Compounds identified in a grape (Vitis vinifera) ethanol extract by LC-MS/MS

Grapes were extracted with ethanol and analysed by reversed-phase LC-MS/MS in positive ion mode. Metabolites were identified by matching fragment spectra to libraries, which captures only part of the fruit's chemistry.

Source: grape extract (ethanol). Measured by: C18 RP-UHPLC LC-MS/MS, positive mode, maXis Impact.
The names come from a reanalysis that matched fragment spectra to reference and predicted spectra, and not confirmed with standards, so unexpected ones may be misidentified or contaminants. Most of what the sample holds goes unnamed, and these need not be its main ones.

1-Acetyl-beta-carboline; Feruloylputrescine; Feruloyltyramine; Loliolide; Riboflavin; Tetrahydroharman-3-carboxylic acid; Tryptophan; Tyrosine; Tyrosyl-Valine; Valylproline.

Two phenolic amides were matched, feruloylputrescine and feruloyltyramine, along with loliolide, a breakdown product of carotenoids. Tetrahydroharman-3-carboxylic acid and 1-acetyl-beta-carboline are beta-carboline alkaloids that can arise from tryptophan in fruits and foods.